TSC22 domain family member 1 (TSC22D1), Macaca fascicularis [A0A805R5L2]

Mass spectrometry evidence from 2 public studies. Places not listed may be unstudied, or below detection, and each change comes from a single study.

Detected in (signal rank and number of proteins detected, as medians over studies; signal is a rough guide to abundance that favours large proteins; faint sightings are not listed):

spinal cord; #2700 of 5200 (1 study)
cerebral cortex; #2900 of 5300 (1 study)

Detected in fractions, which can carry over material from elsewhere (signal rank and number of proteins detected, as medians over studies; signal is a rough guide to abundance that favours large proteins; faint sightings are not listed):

cerebral cortex, synaptosomes; #550 of 7900 (1 study)